# HVO_0055 (CBS domain protein) in Haloferax volcanii

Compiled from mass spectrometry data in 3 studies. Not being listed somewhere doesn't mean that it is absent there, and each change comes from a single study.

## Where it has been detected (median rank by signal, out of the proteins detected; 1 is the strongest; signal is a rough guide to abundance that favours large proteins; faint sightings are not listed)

- cultured cells	rank 54 of 2100 (2 studies, 52 to 56)

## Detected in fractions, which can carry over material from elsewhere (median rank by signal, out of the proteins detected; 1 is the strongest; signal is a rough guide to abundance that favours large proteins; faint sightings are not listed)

- cultured cells, soluble fraction	rank 210 of 2200 (1 study)
- cultured cells, membranes	rank 360 of 2200 (1 study)